Oryza sativa Os07g0632700 (Os07g0632700 protein)

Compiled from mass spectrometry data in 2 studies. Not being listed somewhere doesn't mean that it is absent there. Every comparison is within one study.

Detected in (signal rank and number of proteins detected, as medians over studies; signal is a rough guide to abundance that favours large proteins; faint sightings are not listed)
- shoot  #1500 of 4300 (1 study)
- shoot (Oryza sativa with Rhizoctonia solani)  #1600 of 4300 (1 study)
- leaf  #3900 of 6200 (1 study)